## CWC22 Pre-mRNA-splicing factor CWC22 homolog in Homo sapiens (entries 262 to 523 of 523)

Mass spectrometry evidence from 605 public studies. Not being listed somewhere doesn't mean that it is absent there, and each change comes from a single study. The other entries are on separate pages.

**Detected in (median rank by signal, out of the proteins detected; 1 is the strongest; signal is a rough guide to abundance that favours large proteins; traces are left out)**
- lentoid bodies [rank 3800 of 8700 (1 study)]
- 22Rv1 cells [rank 3000 of 5600 (6 studies, 1900 to 3800)]
- CD4+ CAR-T cells [rank 2900 of 5100 (1 study)]
- Panc 10.05 cells [rank 3000 of 5500 (1 study)]
- kidney organoids [rank 2600 of 4200 (1 study)]
- SW480 and SW620 cells [rank 2400 of 3700 (1 study)]
- C-28/I2 cells [rank 2500 of 3800 (1 study)]
- head and neck squamous cell carcinoma tumor [rank 3900 of 9200 (1 study)]
- BT-20 cells [rank 3700 of 8100 (1 study)]
- hematopoietic stem cells [rank 2400 of 3500 (1 study)]
- Panc-1 cells [rank 3300 of 6600 (5 studies, 1400 to 3600)]
- HEL cells [rank 3000 of 5500 (1 study)]
- limbal epithelial stem cells [rank 2600 of 4100 (1 study)]
- KM12C cells [rank 3400 of 6800 (1 study)]
- PC-3 cells [rank 3400 of 6900 (7 studies, 2200 to 4600)]
- aortic smooth muscle cells [rank 3000 of 5300 (1 study)]
- germinal vesicle oocytes [rank 3200 of 6000 (1 study)]
- T cells [rank 2800 of 4600 (4 studies, 1900 to 3500)]
- HFFF-TERT fibroblasts (Homo sapiens with human cytomegalovirus) [rank 3100 of 5800 (1 study)]
- NBL-S cells [rank 2600 of 3900 (1 study)]
- U-87 MG cells [rank 3700 of 7900 (2 studies, 3300 to 4100)]
- MV4-11 cells [rank 3500 of 7000 (4 studies, 2100 to 3700)]
- pancreatic islets [rank 3200 of 5800 (2 studies, 3100 to 3300)]
- THP-1 macrophages [rank 3100 of 5500 (5 studies, 2300 to 3800)]
- articular chondrocytes [rank 3600 of 7200 (1 study)]
- peripheral blood leukemia cells [rank 3200 of 5600 (3 studies, 2900 to 3200)]
- EGI-1 cells [rank 3200 of 5800 (1 study)]
- ChiPS4 cells [rank 2600 of 3900 (1 study)]
- GAMG cells [rank 3500 of 7000 (2 studies, 3400 to 3700)]
- foreskin fibroblasts [rank 3600 of 7200 (1 study)]
- breast tumor [rank 2700 of 4100 (1 study)]
- H441 cells [rank 3800 of 7700 (2 studies, 3500 to 4000)]
- memory T cells [rank 3200 of 5500 (1 study)]
- BT40 cells [rank 2900 of 4600 (1 study)]
- UM-UC-3 cells [rank 3100 of 5200 (1 study)]
- SNU-423 cells [rank 3500 of 6600 (1 study)]
- exocrine pancreas [rank 3300 of 5800 (2 studies, 2800 to 3800)]
- PNT1A cells [rank 3100 of 5300 (1 study)]
- A375R cells [rank 3300 of 5600 (1 study)]
- mesenchymal stem cells [rank 3600 of 6900 (2 studies, 3100 to 4200)]
- lung [rank 4400 of 9800 (2 studies, 3900 to 4800)]
- KM12SM cells [rank 3600 of 6700 (1 study)]
- MFM223 and MDA-MB-231 cells [rank 3700 of 6900 (1 study)]
- SK-N-BE(2) cells [rank 3600 of 6600 (2 studies, 2800 to 4300)]
- RPTEC/TERT1 cells [rank 2800 of 4000 (1 study)]
- NCI-H2030 cells [rank 3300 of 5600 (2 studies, 3000 to 3600)]
- hTERT RPE-1 cells [rank 3900 of 7800 (2 studies, 3100 to 4700)]
- naive T cells [rank 3300 of 5400 (1 study)]
- cerebral organoids [rank 3700 of 6800 (5 studies, 2300 to 5200)]
- Ramos cells [rank 3700 of 6700 (2 studies, 3200 to 4200)]
- Burkitt lymphoma tumor [rank 3100 of 4900 (1 study)]
- MD55A3 cells [rank 4000 of 7700 (1 study)]
- vertebra [rank 3400 of 5700 (1 study)]
- iPSC-derived astrocytes (Homo sapiens with JC polyomavirus) [rank 3900 of 7600 (1 study)]
- COR-L24 cells [rank 4200 of 8500 (1 study)]
- HepAD38 cells [rank 3000 of 4400 (1 study)]
- HEK293 Flp-In cells [rank 4200 of 8400 (1 study)]
- melanoma [rank 3900 of 7300 (1 study)]
- brain microvascular endothelial cells [rank 3200 of 4900 (1 study)]
- colorectal cancer organoids [rank 3600 of 6300 (2 studies, 3500 to 3700)]
- GP2d cells [rank 3600 of 6200 (1 study)]
- AC16 cells (Homo sapiens with Severe acute respiratory syndrome coronavirus 2) [rank 3000 of 4400 (1 study)]
- 2-cell embryo [rank 3600 of 6100 (1 study)]
- tumor [rank 3600 of 6200 (1 study)]
- kidney tubular epithelial cells [rank 4400 of 9200 (1 study)]
- BJ-5ta cells [rank 3700 of 6400 (1 study)]
- NT2-D1 cells [rank 3200 of 4800 (1 study)]
- MAST109 cells [rank 4400 of 8700 (1 study)]
- NCI-H660 cells [rank 4600 of 9500 (1 study)]
- liver sinusoidal endothelial cells [rank 3900 of 6800 (1 study)]
- Mast97 cells [rank 4400 of 8700 (1 study)]
- skull [rank 3400 of 5100 (1 study)]
- Capan-2 cells [rank 3400 of 4900 (1 study)]
- valve interstitial cells [rank 4200 of 7600 (1 study)]
- metastatic pancreatic ductal adenocarcinoma tumor [rank 4000 of 7000 (1 study)]
- medulloblastoma tumor [rank 4400 of 8300 (1 study)]
- LNCaP cells [rank 3900 of 6400 (4 studies, 3700 to 4900)]
- KCNR cells [rank 4600 of 8700 (1 study)]
- SKOV3-IP1 cells [rank 3900 of 6300 (1 study)]
- skin fibroblasts [rank 4200 of 7300 (2 studies, 3100 to 5400)]
- breast [rank 3800 of 5900 (1 study)]
- pancreas [rank 3900 of 6200 (1 study)]
- retinal pigment epithelium [rank 4200 of 7100 (1 study)]
- medulloblastoma [rank 4400 of 7700 (2 studies, 4300 to 4400)]
- BE(2)-C cells [rank 4300 of 7400 (1 study)]
- LM3 cells [rank 3700 of 5300 (1 study)]
- iPSC-derived myoblasts [rank 3900 of 5700 (1 study)]
- astrocytes (Homo sapiens with Human immunodeficiency virus 1 with Severe acute respiratory syndrome coronavirus 2) [rank 3800 of 5600 (1 study)]
- blastocyst [rank 3900 of 5800 (1 study)]
- brain endothelial cells [rank 4900 of 8500 (1 study)]
- iPSC-derived astrocytes [rank 4400 of 6900 (2 studies, 4200 to 4500)]
- aortic endothelial cells [rank 4900 of 8600 (1 study)]
- umbilical vein endothelial cells [rank 4300 of 6500 (1 study)]
- skin tumor [rank 4300 of 6500 (1 study)]
- colon organoids [rank 4700 of 7500 (1 study)]
- jejunal enterocytes [rank 4300 of 6200 (1 study)]
- pancreatic neuroendocrine neoplasm [rank 4600 of 7000 (1 study)]
- intestinal organoid monolayers (Homo sapiens with microbial community) [rank 4400 of 6300 (1 study)]
- jejunal enteroids [rank 4500 of 6700 (1 study)]
- hepatic stellate cells [rank 4400 of 6400 (1 study)]
- placenta barrier model [rank 4600 of 7000 (1 study)]
- skin organoid epidermis [rank 4600 of 7100 (1 study)]
- choroid plexus organoids [rank 4400 of 6300 (1 study)]
- mammary xenograft tumor (Homo sapiens with Mus musculus) [rank 5000 of 8100 (1 study)]
- colorectal tumor [rank 5000 of 8000 (2 studies, 4100 to 6000)]
- kidney endothelial cells [rank 5200 of 8500 (1 study)]
- lung endothelial cells [rank 5200 of 8500 (1 study)]
- cardiac endothelial cells [rank 5200 of 8400 (1 study)]
- iPSC-derived midbrain progenitor cells [rank 4600 of 6700 (1 study)]
- iPSC-derived macrophages [rank 5500 of 9100 (1 study)]
- endothelial colony forming cells [rank 5200 of 8300 (1 study)]
- ovarian tumor [rank 4900 of 7300 (1 study)]
- cholangiocytes [rank 5200 of 7500 (1 study)]
- iPSC-derived dopaminergic neurons [rank 5600 of 8800 (1 study)]
- liver endothelial cells [rank 5500 of 8400 (1 study)]
- blood outgrowth endothelial cells [rank 5700 of 8300 (1 study)]

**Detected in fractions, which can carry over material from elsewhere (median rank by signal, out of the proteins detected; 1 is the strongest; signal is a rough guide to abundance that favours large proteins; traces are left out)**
- KU812 cells, RNA-binding proteome [rank 260 of 1400 (1 study)]
- Huh7 cells, cytoplasm [rank 520 of 5700 (1 study)]
- Huh7 cells, nucleus [rank 490 of 4200 (1 study)]
- HCT116 cells, nucleus [rank 540 of 2300 (1 study)]
- KBM-7 cells, chromatin [rank 740 of 3200 (1 study)]
- HEK293 cells, chromatin [rank 880 of 4500 (1 study)]
- HEK293T cells, microsomes [rank 1100 of 6400 (1 study)]
- HEK293 cells, Sarkosyl-soluble fraction [rank 860 of 3300 (1 study)]
- RPE1 cells, chromatin [rank 1100 of 4600 (1 study)]
- K562 cells, NP-40-soluble fraction [rank 1100 of 5400 (1 study)]
- HEK293 cells, nucleoplasm [rank 940 of 3400 (1 study)]
- HEK293F cells, nucleus [rank 1200 of 5100 (1 study)]
- fibroblasts, nucleus [rank 1800 of 6600 (1 study)]
- fibroblasts, nucleus (Homo sapiens with Murine respirovirus) [rank 1900 of 6600 (1 study)]
- glioblastoma cells, mitochondria-associated membranes [rank 2200 of 7500 (1 study)]

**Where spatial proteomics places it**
- nucleus [NCI-H1975 cells, NCI-H2009 cells, NCI-H727 cells, Flp-In 293 cells, U2OS cells, liver, HEK293 cells, SGBS adipocytes, SGBS preadipocytes, iNeurons]
- nucleus, including speckles [HCC827 cells, MCF7 cells, NCI-H322 cells]

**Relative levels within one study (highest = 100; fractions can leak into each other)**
- induced pluripotent stem cells 100, embryoid bodies 75, foreskin fibroblasts 55
- RKO cells 100, induced pluripotent stem cells 92, HT-29 cells 58
- embryonic stem cells 100, embryoid bodies 79, foreskin fibroblasts 54
- THP-1 cells 100, HL-60 cells 86, U-937 cells 78, MM6 cells 72, down to ME-1 cells 32
- RPMI-7951 cells 100, A375 cells 62, SH-4 cells 54, G-361 cells 51, down to SK-MEL-3 cells 34
- SU.86.86 cells 100, KYSE-270 cells 82, TT cells 71, COR-L24 cells 43
- induced pluripotent stem cells 100, iPSC-derived endothelial cells 22, HUVEC 18
- skull 100, vertebra 78, pelvis 34
- HCT116 cells 100, HEK293T cells 81, U2OS cells 62, RPE1 cells 49
- HepG2 cells 100, HuH-6 cells 88, PLC/PRF/5 cells 77, HLF cells 75, down to SNU-387 cells 28
- SK-MEL-147 cells 100, BLM cells 85, K562 cells 80, Jurkat cells 79, down to NCI-H1975 cells 49
- SW1990 cells 100, HPAC cells 93, MIA PaCa-2 cells 81, AsPC-1 cells 68, down to Panc 10.05 cells 54
- HepG2 cells 100, Huh-6 cells 88, PLC/PRF/5 cells 77, HLF cells 75, down to SNU-387 cells 28
- fractions of neural stem cells: nucleus 100, whole 27, cytosol 24
- fractions of MDA-MB-231 cells: small extracellular vesicles 100, large extracellular vesicles 97, blebbisomes 82, motile vesicles 44

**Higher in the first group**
- human A673 Ewing sarcoma cells; 3D culture vs 2D adherent culture, control shGFP cells: 1.7-fold (n=3)
- purified blood neutrophil granulocytes from humans; leukocyte adhesion deficiency vs healthy: 2.9-fold (n=3)
- primary chronic lymphocytic leukemia B cells from peripheral blood of patients, cultured ex vivo; 96 h after BCR stimulation vs before stimulation: 1.7-fold (n=6)
- laser-microdissected epithelial cells from human fallopian tube lesions and high-grade serous carcinoma; invasive carcinoma vs FOXJ1-negative epithelium: 1.6-fold (n=6)
- mitoplasts from human HEK293 cells; ATPAF1, ATPAF2 and FMC1 triple knockout vs wild type: 1.6-fold (n=2)
- human HFF-1 foreskin fibroblasts; HCMV infection (72 h) vs mock, in wild-type cells: 1.6-fold (n=4)
- human hiPSC-derived Ngn2-induced neurons vs human hiPSCs; Ngn2-induced neurons (18 days) vs hiPSCs: 2-fold (n=2)
- human induced pluripotent stem cells 201B7 vs human dermal fibroblasts HDF1388 in culture; iPSC 201B7 vs parental dermal fibroblasts: 3.3-fold (n=3)
- early-stage non-small cell lung cancer tumours; large cell carcinoma vs adenocarcinoma: 1.6-fold (n=22)
- early-stage non-small cell lung cancer tumours; large cell neuroendocrine carcinoma vs adenocarcinoma: 1.7-fold (n=10)
- human SW620 colorectal adenocarcinoma cells; Pladienolide B (1.5 nM, 48 h) vs untreated: 1.3-fold (n=3)

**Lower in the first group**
- human cerebral organoids derived from stem cells; day 70 vs day 0 of differentiation: 1.4-fold (n=4)
- human cerebral organoids derived from stem cells; day 120 vs day 0 of differentiation: 1.5-fold (n=4)
- primary human coronary artery endothelial cells cultured for 7 days; 1% O2 vs 20% O2 for 7 days: quantified only in 20% O2 (n=5)
- 10-week cortical organoids differentiated from human induced pluripotent stem cells vs human induced pluripotent stem cells (UCLiOO017-A-1 line); cortical organoids (IDMA medium) vs undifferentiated iPSCs: 4.5-fold (n=3)
- 10-week cortical organoids differentiated from human induced pluripotent stem cells vs human induced pluripotent stem cells (UCLiOO017-A-1 line); cortical organoids (BrainPhys medium) vs undifferentiated iPSCs: 3.2-fold (n=3)
- human DU145 prostate cancer cells; menadione vs untreated: 1.6-fold (n=4)
- embryoid bodies differentiated from human hi12 iPSCs vs human hi12 induced pluripotent stem cells; embryoid bodies vs iPSCs: 1.3-fold (n=3)
- proliferative early-passage human IMR90 lung fibroblasts; Inflachromene (5 days) vs untreated: 1.7-fold (n=3)
- H9 human embryonic stem cells differentiating into induced neurons by NGN2 induction; day 1 vs day 0 of neuronal differentiation: 1.5-fold (n=2)
- H9 human embryonic stem cells differentiating into induced neurons by NGN2 induction; day 2 vs day 0 of neuronal differentiation: 1.6-fold (n=2)
- H9 human embryonic stem cells differentiating into induced neurons by NGN2 induction; day 4 vs day 0 of neuronal differentiation: 1.4-fold (n=2)
- H9 human embryonic stem cells differentiating into induced neurons by NGN2 induction; day 6 vs day 0 of neuronal differentiation: 1.4-fold (n=2); this study has 3 more such comparisons
- human iPSC-derived cells carrying doxycycline-inducible NGN2, cultured feeder-free; day 7 of neuronal induction vs undifferentiated iPSCs: 2.5-fold (n=3)
- human iPSC-derived cells carrying doxycycline-inducible NGN2, cultured feeder-free; day 14 of neuronal induction vs undifferentiated iPSCs: 2.4-fold (n=3)
- human iPSC-derived cardiomyocytes; day 60 vs day 5 of maturation, wild type: 1.8-fold (n=3)
- human iPSC-derived endothelial cells vs human induced pluripotent stem cells; iPSC-derived endothelial cells (day 21) vs undifferentiated iPSCs: 4.5-fold (n=3)
- human induced pluripotent stem cells differentiated into keratinocytes in culture; day 17 of differentiation vs day 0: 2.2-fold (n=5)
- human KOLF2.1J iPSCs differentiated into neurons in culture; day 7 of neuronal differentiation vs undifferentiated iPSCs: 1.8-fold (n=5)
- human KOLF2.1J iPSCs differentiated into neurons in culture; day 10 of neuronal differentiation vs undifferentiated iPSCs: 3.7-fold (n=5)
- human KOLF2.1J iPSCs differentiated into neurons in culture; day 14 of neuronal differentiation vs undifferentiated iPSCs: 4.8-fold (n=5)
- human KOLF2.1J iPSCs differentiated into neurons in culture; day 21 of neuronal differentiation vs undifferentiated iPSCs: 4-fold (n=5)
- human KOLF2.1J iPSCs differentiated into neurons in culture; day 28 of neuronal differentiation vs undifferentiated iPSCs: 3.6-fold (n=5)
- human Ff-I01 iPSCs differentiated into hepatocyte-like cells in 2D culture; day 13 of differentiation vs day 0 iPSCs: 1.5-fold (n=3)
- human Ff-I01 iPSCs differentiated into hepatocyte-like cells in 2D culture; day 17 of differentiation vs day 0 iPSCs: 1.7-fold (n=2)
- human Ff-I01 iPSCs differentiated into hepatocyte-like cells in 2D culture; day 21 of differentiation vs day 0 iPSCs: 2.5-fold (n=3)
- NP-40-soluble proteins of human K562 cells; heat shock (0 h recovery) vs mock shock: 2-fold (n=3)
- NP-40-soluble proteins of human K562 cells; heat shock (1 h recovery) vs mock shock: 2.1-fold (n=3)
- NP-40-soluble proteins of human K562 cells; heat shock (2 h recovery) vs mock shock: 2-fold (n=3)
- NP-40-soluble proteins of human K562 cells; heat shock (3 h recovery) vs mock shock: 1.7-fold (n=3)
- kidney organoids differentiated from human induced pluripotent stem cells; day 34 vs day 22 of differentiation: 1.8-fold (n=3)
- human LUHMES cells differentiated towards neurons in culture; day 15 of differentiation vs day 0, wild type: 2.2-fold (n=3)
- human MDA-MB-231 breast cancer cells; palbociclib (7 days) vs DMSO, in serum-containing medium: 2.2-fold (n=2)
- human MDA-MB-231 breast cancer cells; palbociclib (7 days) vs DMSO, serum-free medium for the last 24 h: 2.1-fold (n=3)
- human MDA-MB-231 triple-negative breast cancer cells; radioresistant vs parental (radiosensitive): 1.5-fold (n=3)
- human PANC-1 pancreatic cancer cells; RMC-7977 (168 h) vs DMSO: 1.8-fold (n=3)
- human PC3 prostate cancer cells vs human RWPE-1 benign prostate epithelial cells; PC3 prostate cancer cells vs benign RWPE-1 cells, both in MEM: 1.5-fold (n=3)
- human ReNcell neural stem cells differentiated into neurons; day 8 vs day 0 of neuronal induction, 2D culture: 1.5-fold (n=2)
- human ReNcell neural stem cells differentiated into neurons; day 18 vs day 0 of neuronal induction, 2D culture: 1.8-fold (n=2)
- primary human retinal endothelial cells; miR-143 mimic vs scrambled control miRNA: 1.9-fold (n=4)
- human RPE1 cells arrested in G1 with palbociclib; palbociclib 6 days vs 2 days: 1.4-fold (n=3)
- human RPE1 cells arrested in G1 with palbociclib; palbociclib alone (enlarged) vs palbociclib plus Torin1 for 6 days: 1.3-fold (n=3)
- human SUM159 breast cancer cells; MZ1-resistant vs parental: 2.7-fold (n=4)
- human SW480 colorectal cancer cells; miR-497-5p mimic vs negative control mimic: 1.8-fold (n=3)
- PMA-differentiated human THP-1 macrophages vs human THP-1 cells; PMA-differentiated M0 macrophages vs undifferentiated THP-1 monocytes: 1.7-fold (n=3)
- chromatin fraction of human U2OS cells; H2O2 (60 min) vs untreated: 1.8-fold (n=4)
- tissue-engineered human veins; reconditioning with whole blood vs decellularized: 1.3-fold (n=15)
- human WI-38 fibroblast cells; aging vs control: 2.1-fold

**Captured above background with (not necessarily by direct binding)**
- streptavidin pull-downs of biotinylated proteins from fixed human cultured cells; XIST RNA FISH+ labeling vs control: 2.5-fold (n=3)
- BioID streptavidin pull-downs of BirA*-ARGLU1 from human Flp-In T-REx 293 cells vs streptavidin pull-downs of BirA* control from human Flp-In T-REx 293 cells; BirA*-ARGLU1 pull-down vs BirA* alone, both vehicle-treated: quantified only in ARGLU1 vehicle (n=2)
- streptavidin pull-downs from human HCT116 cells; RPN11-tag pull-down vs untagged wild-type control, both crosslinked: quantified only in RPN11 bait (n=2)
- Sec61b pull-downs from human HEK293 cells; wild-type Sec61b pull-down vs control pull-down: quantified only in Sec61b WT (n=2)
- Sec61b pull-downs from human HEK293 cells; wild-type Sec61b pull-down with ER stress-inducing drug vs control pull-down: quantified only in Sec61b WT + drug (n=2)
- pull-downs from the nuclear fraction of DSP-crosslinked human HEK293-F cells; anti-CCT3 IP vs mock IgG IP, nuclear fraction: quantified only in nucleus CCT3 (n=4)
- Strep-tag pull-downs from human HEK293T cell lysate with recombinant H1.2 bait vs Strep-tag pull-downs from human HEK293T cell lysate with no bait protein; H1.2 pull-down vs beads only: quantified only in H1.2 wild-type (n=3)
- human 293T cells; organic solvent extraction followed by Ti4+-IMAC capture vs total cell lysate: 16-fold (n=3)
- human 293T cells; organic solvent extraction of cross-linked nucleic acid-protein complexes vs total cell lysate: 3.9-fold (n=3)
- NME1 pull-downs from human HEK293T cell lysate; oligo-pS94-NME1 bait vs pS94-NME1 bait: quantified only in oligo-pS94-NME1 (n=4, technical repeats)
- NME1 pull-downs from human HEK293T cell lysate; oligo-pS94-NME1 bait vs unphosphorylated NME1 bait: quantified only in oligo-pS94-NME1 (n=4, technical repeats)
- StcE E447D mucin pull-downs from human K562 leukemia cell lysate vs human K562 leukemia cell lysate; StcE E447D pull-down vs unenriched lysate: 8-fold (n=3)
- His6-tagged bait pull-downs on m-IMAC columns from human MCF-7 cell lysate; His6-Max pull-down vs His6-GFP control pull-down: 4.9-fold (n=3, technical repeats)
- anti-GFP pull-downs from human MDA-MB-231 cells expressing SRSF7-GFP vs anti-GFP pull-downs from human MDA-MB-231 cells expressing GFP; SRSF7-GFP pull-down vs GFP alone, both with DMSO-free untreated cells: 11-fold (n=4)
- anti-FLAG pull-downs from human OVCAR5 cells; FLAG-CT45 pull-down vs FLAG alone: 5.7-fold (n=3)
- nucleic acid affinity pull-downs from lysates of human THP-1 cells; poly(I:C) vs poly(C): quantified only in poly(I:C) (n=4)
- pull-downs from nuclear and chromatin lysates of human THP-1 cells; CDK11 pull-down vs rabbit IgG, DMSO-treated cells: quantified only in CDK11 DMSO (n=3)
- pull-downs from nuclear and chromatin lysates of human THP-1 cells; CDK11 pull-down vs rabbit IgG, OTS964-treated cells: quantified only in CDK11 OTS964 (n=3)
- anti-HA pull-downs of the chromatin fraction from human U2OS SPT6-AID cells; HA-RPB3 pull-down vs untagged control pull-down: 3.1-fold (n=3)

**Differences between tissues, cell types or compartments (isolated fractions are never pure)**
- Homo sapiens; blood outgrowth endothelial cells vs umbilical vein endothelial cells, both untreated: 1.9-fold lower (n=3)
- Homo sapiens CD4+ T cells; nucleus vs cytosol, resting cells: 5.1-fold higher (n=3)
- Homo sapiens; fibroblasts vs iPSCs: 1.8-fold lower (n=3)
- Homo sapiens; foreskin fibroblasts vs H9 embryonic stem cells: 1.6-fold lower (n=3)
- Homo sapiens; foreskin fibroblasts vs HS980 embryonic stem cells: 1.8-fold lower (n=3)
- Homo sapiens foreskin fibroblasts; nuclear vs cytoplasmic fraction, mock-infected: 15-fold higher (n=3)
- Homo sapiens HEK293F cells; nuclear fraction vs cytoplasmic fraction: 12-fold higher (n=4)
- human HEK293T cells expressing cleavable epitope-tagged SEC61b; microsomes vs cell lysate: 1.8-fold higher (n=3)
- Homo sapiens; HepG2 cells vs PH5CH hepatocytes: 2.2-fold higher (n=3)
- Homo sapiens; HT-29 cells vs iPSCs: 1.5-fold lower (n=3)
- Homo sapiens; HUVECs vs iPSCs: 5.6-fold lower (n=3)
- extracellular vesicles from human MDA-MB-231 breast cancer cells; MoVes vs small EVs: 2.2-fold lower (n=3)
- human neural stem cells; nucleus vs whole cell input: 3.5-fold higher (n=4)
- human neural stem cells; nucleus vs cytosol: 4.1-fold higher (n=4)
- Homo sapiens; hSYN1::dTomato+ neurons vs SOX2::EGFP+ progenitors at day 40: 1.3-fold lower (n=3)
- Homo sapiens; skull vs pelvis: 2.9-fold higher (n=15)

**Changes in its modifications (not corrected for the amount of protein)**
- K505 acetylation (Q9HCG8): human HAP1 cells; HDAC3 knockout with catalytically inactive HDAC3 vs wild type: 1.4-fold higher (n=3)
- S165 phosphorylation (Q9HCG8): human skin-derived mast cells cultured from skin; SCF (8 min) vs untreated: 2.6-fold lower (n=3)
- S28 phosphorylation (Q9HCG8): human RPE1 epithelial cells; DYRK1B-SFB overexpression (doxycycline, 36 h) vs DYRK1B control line: 1.5-fold higher (n=2)
- S39 phosphorylation (Q9HCG8): human 59M ovarian cancer cells; CT45 siRNA vs control siRNA, carboplatin: 3-fold lower (n=4)
- S39 phosphorylation (Q9HCG8): human Jurkat T cells; activation for 6 h vs unstimulated: 1.8-fold higher (n=3)
- S39 phosphorylation (Q9HCG8): human pluripotent stem cells differentiating into cerebral organoids; 4 days vs 0 min of differentiation: 1.5-fold lower (n=4)
- S39 phosphorylation (Q9HCG8): human pluripotent stem cells differentiating into cerebral organoids; 8 days vs 0 min of differentiation: 1.7-fold lower (n=4)
- S56 phosphorylation (Q9HCG8): human pluripotent stem cells differentiating into cerebral organoids; 8 days vs 0 min of differentiation: 1.6-fold higher (n=4)
- S61 phosphorylation (Q9HCG8): human retinal pigment epithelial cells; USP7 inhibitor (2 h) vs untreated: 1.5-fold lower (n=3)
- S61 phosphorylation (Q9HCG8): human retinal pigment epithelial cells; USP7 inhibitor (4 h) vs untreated: 1.5-fold lower (n=2)
- S61 phosphorylation (Q9HCG8): differentiated human SGBS adipocytes at day 12 vs human SGBS preadipocytes; differentiated adipocytes (solvent) vs preadipocytes: 2.2-fold lower (n=4)
- S61 phosphorylation (Q9HCG8): human pluripotent stem cells differentiating into cerebral organoids; 4 days vs 0 min of differentiation: 1.4-fold higher (n=4)
- S61 phosphorylation (Q9HCG8): human pluripotent stem cells differentiating into cerebral organoids; 8 days vs 0 min of differentiation: 1.5-fold higher (n=4)
- S792 phosphorylation (Q9HCG8): human PANC-1 pancreatic carcinoma cells; vvDD-IL2 vaccinia virus infection vs mock: 1.4-fold lower (n=4)
- S829 phosphorylation (Q9HCG8): human NCI-H358 lung cancer cells; MRTX1257 (24 h) vs DMSO: 1.3-fold lower (n=4)
- S829 phosphorylation (Q9HCG8): human foreskin fibroblast HFF-1 cells; monkeypox virus infection (24 h) vs mock: 4-fold higher (n=5)
- S831 phosphorylation (Q9HCG8): human retinal pigment epithelial cells; USP7 inhibitor (2 h) vs untreated: 1.5-fold higher (n=3)
- S831 phosphorylation (Q9HCG8): human retinal pigment epithelial cells; USP7 inhibitor (4 h) vs untreated: 1.8-fold higher (n=2)
- S831 phosphorylation (Q9HCG8): human retinal pigment epithelial cells; okadaic acid vs untreated: 1.4-fold higher (n=3)
- S866 phosphorylation (Q9HCG8): human RPE1 epithelial cells; DYRK1B-SFB overexpression (doxycycline, 36 h) vs DYRK1B control line: 1.5-fold higher (n=2)
- S93 phosphorylation (Q9HCG8): human retinal pigment epithelial cells; okadaic acid vs untreated: 1.3-fold lower (n=3)